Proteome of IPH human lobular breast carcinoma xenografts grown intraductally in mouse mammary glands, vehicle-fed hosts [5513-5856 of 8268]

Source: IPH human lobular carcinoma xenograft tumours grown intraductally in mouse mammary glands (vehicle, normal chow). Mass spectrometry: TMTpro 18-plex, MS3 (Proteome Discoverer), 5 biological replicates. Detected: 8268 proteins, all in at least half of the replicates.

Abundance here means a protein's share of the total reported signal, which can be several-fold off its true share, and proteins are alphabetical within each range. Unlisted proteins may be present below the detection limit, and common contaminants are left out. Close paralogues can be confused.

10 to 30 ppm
Abca8b [Q8K440] from Mus musculus; Abcc1 [O35379] from Mus musculus; ABLIM3 [O94929] from Homo sapiens; Acacb [E9Q4Z2] from Mus musculus; ACBD6 [Q9BR61] from Homo sapiens; ACSL5 [Q9ULC5] from Homo sapiens; Ahsp [Q9CY02] from Mus musculus; Aifm2 [Q8BUE4] from Mus musculus; AKR1B15 [C9JRZ8] from Homo sapiens; AKR1C4 [P17516] from Homo sapiens; AKR7A3 [O95154] from Homo sapiens; AKT1 [P31749] from Homo sapiens; Alcam [Q61490] from Mus musculus; Aldh3a1 [P47739] from Mus musculus; Ano10 [Q8BH79] from Mus musculus; AP3M2 [P53677] from Homo sapiens; APBB1 [O00213] from Homo sapiens; Apcs [P12246] from Mus musculus; Arfgap3 [Q9D8S3] from Mus musculus; Arfgef2 [A2A5R2] from Mus musculus; Arhgap45 [Q3TBD2] from Mus musculus; ARHGEF10L [Q9HCE6] from Homo sapiens; ARHGEF11 [O15085] from Homo sapiens; Ass1 [P16460] from Mus musculus; ATAD3B [Q5T9A4] from Homo sapiens.
Ate1 [Q9Z2A5] from Mus musculus; Atl2 [Q6PA06] from Mus musculus; Atp5f1b [P56480] from Mus musculus; BAG4 [O95429] from Homo sapiens; BAK1 [Q16611] from Homo sapiens; BCKDK [O14874] from Homo sapiens; BCL7B [Q9BQE9] from Homo sapiens; BLOC1S1 [P78537] from Homo sapiens; C11orf98 [E9PRG8] from Homo sapiens; C15orf40 [Q8WUR7] from Homo sapiens; C19orf25 [Q9UFG5] from Homo sapiens; C8b [Q8BH35] from Mus musculus; C9 [P06683] from Mus musculus; Ca5b [Q9QZA0] from Mus musculus; CAMK1D [Q8IU85] from Homo sapiens; CBFB [Q13951] from Homo sapiens; Ccdc91 [Q9D8L5] from Mus musculus; CDC37L1 [Q7L3B6] from Homo sapiens; Cdc42bpb [Q7TT50] from Mus musculus; CDK13 [Q14004] from Homo sapiens; Cdkn1b [P46414] from Mus musculus; Cept1 [Q8BGS7] from Mus musculus; CIAO1 [O76071] from Homo sapiens; Ckmt2 [Q6P8J7] from Mus musculus; CLEC16A [Q2KHT3] from Homo sapiens.
CLGN [O14967] from Homo sapiens; CLIP2 [Q9UDT6] from Homo sapiens; Clns1a [Q61189] from Mus musculus; Cnbp [P53996] from Mus musculus; CNNM3 [Q8NE01] from Homo sapiens; CNST [Q6PJW8] from Homo sapiens; Colec12 [Q8K4Q8] from Mus musculus; Coro7 [Q9D2V7] from Mus musculus; Cpa3 [P15089] from Mus musculus; CPB1 [P15086] from Homo sapiens; CRYZ [Q08257] from Homo sapiens; CSDE1 [O75534] from Homo sapiens; Csf1r [P09581] from Mus musculus; CSTF2T [Q9H0L4] from Homo sapiens; CTDP1 [Q9Y5B0] from Homo sapiens; CTTNBP2NL [Q9P2B4] from Homo sapiens; CUL9 [Q8IWT3] from Homo sapiens; Cyp20a1 [Q8BKE6] from Mus musculus; DCAF7 [P61962] from Homo sapiens; Dctn1 [O08788] from Mus musculus; DDO [Q99489] from Homo sapiens; DEF6 [Q9H4E7] from Homo sapiens; DENND10P1 [Q6NSW5] from Homo sapiens; DHRS13 [Q6UX07] from Homo sapiens; Dhrs4 [Q99LB2] from Mus musculus.
DHX35 [Q9H5Z1] from Homo sapiens; DIS3 [Q9Y2L1] from Homo sapiens; Dnajb11 [Q99KV1] from Mus musculus; DNAJB11 [Q9UBS4] from Homo sapiens; Dnajc3 [Q91YW3] from Mus musculus; DNMBP [Q6XZF7] from Homo sapiens; DNMT3A [Q9Y6K1] from Homo sapiens; DPCD [Q9BVM2] from Homo sapiens; Dpp4 [P28843] from Mus musculus; Dpy30 [Q99LT0] from Mus musculus; DTNB [O60941] from Homo sapiens; EHBP1 [Q8NDI1] from Homo sapiens; Eif4g1 [Q6NZJ6] from Mus musculus; Emc8 [O70378] from Mus musculus; Engase [Q8BX80] from Mus musculus; Eno2 [P17183] from Mus musculus; Eogt [Q8BYW9] from Mus musculus; EP300 [Q09472] from Homo sapiens; Epb41 [P48193] from Mus musculus; EPB41L2 [O43491] from Homo sapiens; Epb42 [P49222] from Mus musculus; EPN1 [Q9Y6I3] from Homo sapiens; ERCC2 [P18074] from Homo sapiens; Exoc5 [Q3TPX4] from Mus musculus; EXOC6 [Q8TAG9] from Homo sapiens.
EXOSC5 [Q9NQT4] from Homo sapiens; Exosc6 [Q8BTW3] from Mus musculus; Fam136a [Q9CR98] from Mus musculus; FAM98C [Q17RN3] from Homo sapiens; FANCD2 [Q9BXW9] from Homo sapiens; Fcgr3 [P08508] from Mus musculus; Fdx1 [P46656] from Mus musculus; FDX2 [Q6P4F2] from Homo sapiens; FEZ2 [Q9UHY8] from Homo sapiens; Flii [Q9JJ28] from Mus musculus; Folr2 [Q05685] from Mus musculus; FPGT [O14772] from Homo sapiens; FSD1L [Q9BXM9] from Homo sapiens; GATM [P50440] from Homo sapiens; GEMIN4 [P57678] from Homo sapiens; Gfm2 [Q8R2Q4] from Mus musculus; GGPS1 [O95749] from Homo sapiens; Gid8 [Q9D7M1] from Mus musculus; Glrx5 [Q80Y14] from Mus musculus; GLS [O94925] from Homo sapiens; Gnai2 [P08752] from Mus musculus; GNL3L [Q9NVN8] from Homo sapiens; Golga4 [Q91VW5] from Mus musculus; Gpat3 [Q8C0N2] from Mus musculus; GPC3 [P51654] from Homo sapiens.
GPS1 [Q13098] from Homo sapiens; Gpt [Q8QZR5] from Mus musculus; Grhpr [Q91Z53] from Mus musculus; GTF2F1 [P35269] from Homo sapiens; Gusb [P12265] from Mus musculus; Gypc [Q78HU7] from Mus musculus; Hddc3 [Q9D114] from Mus musculus; Herc2 [Q4U2R1] from Mus musculus; HLA-DRB1 [P01911] from Homo sapiens; Hmgcs2 [P54869] from Mus musculus; Hsbp1 [Q9CQZ1] from Mus musculus; HSD3B7 [Q9H2F3] from Homo sapiens; Huwe1 [Q7TMY8] from Mus musculus; Iars1 [Q8BU30] from Mus musculus; IFT122 [Q9HBG6] from Homo sapiens; IFT140 [Q96RY7] from Homo sapiens; IFT56 [A0AVF1] from Homo sapiens; IGBP1 [P78318] from Homo sapiens; Iigp1 [Q9QZ85] from Mus musculus; IKBIP [Q70UQ0] from Homo sapiens; Ilvbl [Q8BU33] from Mus musculus; Impdh2 [P24547] from Mus musculus; ING1 [Q9UK53] from Homo sapiens; IQSEC1 [Q6DN90] from Homo sapiens; IRF5 [Q13568] from Homo sapiens.
Islr [Q6GU68] from Mus musculus; Kgd4 [Q9CQX8] from Mus musculus; KIF15 [Q9NS87] from Homo sapiens; Kirrel1 [Q80W68] from Mus musculus; KRTCAP3 [Q53RY4] from Homo sapiens; Lactb2 [Q99KR3] from Mus musculus; Lamc3 [Q9R0B6] from Mus musculus; LARP4 [Q71RC2] from Homo sapiens; Lbr [Q3U9G9] from Mus musculus; Ldah [Q8BVA5] from Mus musculus; Lgals7 [O54974] from Mus musculus; Lgmn [O89017] from Mus musculus; Lmod1 [Q8BVA4] from Mus musculus; LRRC41 [Q15345] from Homo sapiens; MAGI3 [Q5TCQ9] from Homo sapiens; MAN2A2 [P49641] from Homo sapiens; MANEAL [Q5VSG8] from Homo sapiens; MAP1B [P46821] from Homo sapiens; Map7d1 [A2AJI0] from Mus musculus; MARK2 [Q7KZI7] from Homo sapiens; Max [P28574] from Mus musculus; Me2 [Q99KE1] from Mus musculus; Mecr [Q9DCS3] from Mus musculus; MED21 [Q13503] from Homo sapiens; MED28 [Q9H204] from Homo sapiens.
METTL13 [Q8N6R0] from Homo sapiens; MLLT1 [Q03111] from Homo sapiens; MOV10 [Q9HCE1] from Homo sapiens; MRPL17 [Q9NRX2] from Homo sapiens; MRPL30 [Q8TCC3] from Homo sapiens; MRPL45 [Q9BRJ2] from Homo sapiens; MRPL53 [Q96EL3] from Homo sapiens; Mrtfa [Q8K4J6] from Mus musculus; MTRES1 [Q9P0P8] from Homo sapiens; Ncf1 [Q09014] from Mus musculus; Ncln [Q8VCM8] from Mus musculus; NDE1 [Q9NXR1] from Homo sapiens; Ndufa8 [Q9DCJ5] from Mus musculus; Ndufb8 [Q9D6J5] from Mus musculus; Ndufs7 [Q9DC70] from Mus musculus; NEO1 [Q92859] from Homo sapiens; Nf2 [P46662] from Mus musculus; NME3 [Q13232] from Homo sapiens; NMNAT3 [Q96T66] from Homo sapiens; NOMO1 [Q15155] from Homo sapiens; Npc1 [O35604] from Mus musculus; NR2F6 [P10588] from Homo sapiens; NRF1 [Q16656] from Homo sapiens; Nsdhl [Q9R1J0] from Mus musculus; NUDT2 [P50583] from Homo sapiens.
Nudt7 [Q99P30] from Mus musculus; Nup133 [Q8R0G9] from Mus musculus; OPA1 [O60313] from Homo sapiens; P4ha1 [Q60715] from Mus musculus; Pacsin3 [Q99JB8] from Mus musculus; Paics [Q9DCL9] from Mus musculus; Parp3 [Q3ULW8] from Mus musculus; Pcna [P17918] from Mus musculus; PDE12 [Q6L8Q7] from Homo sapiens; Plcb1 [Q9Z1B3] from Mus musculus; Plcb3 [P51432] from Mus musculus; Plcg1 [Q62077] from Mus musculus; PLOD1 [Q02809] from Homo sapiens; PMM1 [Q92871] from Homo sapiens; Pmpca [Q9DC61] from Mus musculus; PNMT [P11086] from Homo sapiens; PNO1 [Q9NRX1] from Homo sapiens; POLR2I [P36954] from Homo sapiens; PPFIBP1 [Q86W92] from Homo sapiens; Ppl [Q9R269] from Mus musculus; Ppp6r1 [Q7TSI3] from Mus musculus; PQBP1 [O60828] from Homo sapiens; PRKACB [P22694] from Homo sapiens; Prrc1 [Q3UPH1] from Mus musculus; PRRC1 [Q96M27] from Homo sapiens.
Psmb10 [O35955] from Mus musculus; PSMD8 [P48556] from Homo sapiens; PTAR1 [Q7Z6K3] from Homo sapiens; Ptcd3 [Q14C51] from Mus musculus; Ptgs1 [P22437] from Mus musculus; Ptk7 [Q8BKG3] from Mus musculus; PURA [Q00577] from Homo sapiens; Q9D7E4 (UPF0449 protein C19orf25 homolog) from Mus musculus; Rab3gap2 [Q8BMG7] from Mus musculus; RAB8B [Q92930] from Homo sapiens; RAB9A [P51151] from Homo sapiens; Rap1gap [A2ALS5] from Mus musculus; RBM19 [Q9Y4C8] from Homo sapiens; RBM6 [P78332] from Homo sapiens; RERE [Q9P2R6] from Homo sapiens; RETREG3 [Q86VR2] from Homo sapiens; Retsat [Q64FW2] from Mus musculus; RFC3 [P40938] from Homo sapiens; Rftn1 [Q6A0D4] from Mus musculus; RILPL1 [Q5EBL4] from Homo sapiens; RNF113A [O15541] from Homo sapiens; RNF114 [Q9Y508] from Homo sapiens; RNF25 [Q96BH1] from Homo sapiens; RPS27 [P42677] from Homo sapiens; Rps27a [P62983] from Mus musculus.
RPS6KA4 [O75676] from Homo sapiens; RRAS2 [P62070] from Homo sapiens; RRP8 [O43159] from Homo sapiens; RSU1 [Q15404] from Homo sapiens; Rtn2 [O70622] from Mus musculus; RTN3 [O95197] from Homo sapiens; RXRB [P28702] from Homo sapiens; Saa4 [P31532] from Mus musculus; Sacm1l [Q9EP69] from Mus musculus; Scaf4 [Q7TSH6] from Mus musculus; SCAP [Q12770] from Homo sapiens; Scara5 [Q8K299] from Mus musculus; SCLY [Q96I15] from Homo sapiens; Scrn2 [Q8VCA8] from Mus musculus; Set [Q9EQU5] from Mus musculus; Sez6l2 [Q4V9Z5] from Mus musculus; Sf3a1 [Q8K4Z5] from Mus musculus; Sf3b5 [Q923D4] from Mus musculus; Sfn [O70456] from Mus musculus; SFXN3 [Q9BWM7] from Homo sapiens; SHANK2 [Q9UPX8] from Homo sapiens; Shank2 [Q80Z38] from Mus musculus; Sil1 [Q9EPK6] from Mus musculus; SIRT1 [Q96EB6] from Homo sapiens; SLC41A3 [Q96GZ6] from Homo sapiens.
Slc44a2 [Q8BY89] from Mus musculus; SMAD4 [Q13485] from Homo sapiens; Smtn [Q921U8] from Mus musculus; Snd1 [Q78PY7] from Mus musculus; Snrnp27 [Q8K194] from Mus musculus; SNX13 [Q9Y5W8] from Homo sapiens; SOD3 [P08294] from Homo sapiens; Sowahc [Q8C0J6] from Mus musculus; SPAG1 [Q07617] from Homo sapiens; SPC25 [Q9HBM1] from Homo sapiens; Sqor [Q9R112] from Mus musculus; Srl [Q7TQ48] from Mus musculus; SRPK1 [Q96SB4] from Homo sapiens; SSBP3 [Q9BWW4] from Homo sapiens; Stau1 [Q9Z108] from Mus musculus; Stmn1 [P54227] from Mus musculus; STMN3 [Q9NZ72] from Homo sapiens; Stx4 [P70452] from Mus musculus; SUN1 [O94901] from Homo sapiens; SUN2 [Q9UH99] from Homo sapiens; SYNGR2 [O43760] from Homo sapiens; SYNJ1 [O43426] from Homo sapiens; TAF6 [P49848] from Homo sapiens; TBC1D25 [Q3MII6] from Homo sapiens; Tbcd [Q8BYA0] from Mus musculus.
Tceal5 [Q8CCT4] from Mus musculus; Tfam [P40630] from Mus musculus; TFAP2A [P05549] from Homo sapiens; THAP4 [Q8WY91] from Homo sapiens; THEM6 [Q8WUY1] from Homo sapiens; THYN1 [Q9P016] from Homo sapiens; TLE3 [Q04726] from Homo sapiens; TM9SF1 [O15321] from Homo sapiens; TMEM128 [Q5BJH2] from Homo sapiens; TMEM175 [Q9BSA9] from Homo sapiens; TMEM201 [Q5SNT2] from Homo sapiens; Tomm22 [Q9CPQ3] from Mus musculus; TRAPPC10 [P48553] from Homo sapiens; TRIOBP [Q9H2D6] from Homo sapiens; TRMT112 [Q9UI30] from Homo sapiens; TSEN34 [Q9BSV6] from Homo sapiens; TYW1 [Q9NV66] from Homo sapiens; Ubl7 [Q91W67] from Mus musculus; Ubr4 [A2AN08] from Mus musculus; Ubxn4 [Q8VCH8] from Mus musculus; UEVLD [Q8IX04] from Homo sapiens; Uqcrc1 [Q9CZ13] from Mus musculus; Vasp [P70460] from Mus musculus; Vnn1 [Q9Z0K8] from Mus musculus; VPS37B [Q9H9H4] from Homo sapiens.
VPS39 [Q96JC1] from Homo sapiens; Vps45 [P97390] from Mus musculus; VPS51 [Q9UID3] from Homo sapiens; VPS72 [Q15906] from Homo sapiens; WASF2 [Q9Y6W5] from Homo sapiens; Wasf2 [Q8BH43] from Mus musculus; WDR55 [Q9H6Y2] from Homo sapiens; WDR77 [Q9BQA1] from Homo sapiens; XBP1 [P17861] from Homo sapiens; XYLT2 [Q9H1B5] from Homo sapiens; YPEL5 [P62699] from Homo sapiens; ZFAND5 [O76080] from Homo sapiens; ZFTRAF1 [P0DTL6] from Homo sapiens; ZMYM4 [Q5VZL5] from Homo sapiens; Znf518a [B2RRF6] from Mus musculus; ZNF654 [Q8IZM8] from Homo sapiens; ZNF703 [Q9H7S9] from Homo sapiens; ZNF800 [Q2TB10] from Homo sapiens; ZZEF1 [O43149] from Homo sapiens.